**Escherichia coli ldcA (Murein tetrapeptide carboxypeptidase)**

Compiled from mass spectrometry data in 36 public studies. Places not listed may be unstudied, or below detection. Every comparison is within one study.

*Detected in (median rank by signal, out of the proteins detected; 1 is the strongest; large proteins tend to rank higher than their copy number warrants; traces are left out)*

* cultured cells	no. 1200 of 2100 (29 studies, middle half 950 to 1300)
* cultured cells (Escherichia coli with Escherichia virus T7)	no. 1500 of 2700 (1 study)
* biofilm	no. 1700 of 2500 (1 study)
* biofilm (Proteus mirabilis with Escherichia coli)	no. 3100 of 5300 (1 study)
* biofilm (Proteus mirabilis with Escherichia coli with Enterococcus faecalis)	no. 3400 of 5700 (1 study)

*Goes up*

* early stationary phase vs exponential phase [Escherichia coli K-12 DH5α cells grown in M9LB medium]: 1.5-fold (n=3)
* hfq deletion vs wild type [Escherichia coli K-12 MG1655 cells grown in Gutnick minimal medium and nitrogen-starved for 24 h]: 1.3-fold (n=3)
* tusA deletion vs wild type [Escherichia coli BW25113 cells grown anaerobically in LB with nitrate]: 1.6-fold (n=3)
* mnmA deletion vs wild type [Escherichia coli BW25113 cells grown anaerobically in LB with nitrate]: 1.6-fold (n=3)

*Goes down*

* periplasmic hGH production (Hbp signal peptide) vs empty vector [Escherichia coli W3110 Δrha cells carrying a rhamnose-inducible expression vector, grown in LB]: quantified only in empty vector (n=3)
* periplasmic hGH production (OmpA signal peptide) vs empty vector [Escherichia coli W3110 Δrha cells carrying a rhamnose-inducible expression vector, grown in LB]: quantified only in empty vector (n=3)
* periplasmic hGH production (PhoA signal peptide) vs empty vector [Escherichia coli W3110 Δrha cells carrying a rhamnose-inducible expression vector, grown in LB]: quantified only in empty vector (n=3)
* fur ryhB double deletion vs wild type, anaerobic growth [uropathogenic Escherichia coli CFT073 cells grown in MOPS glucose minimal medium]: 1.9-fold (n=3)
* evolved K4Me2 vs K4e parental strain, during mevalonate production [engineered formatotrophic Escherichia coli K4 strains carrying the mevalonate pathway plasmid]: 2-fold (n=4)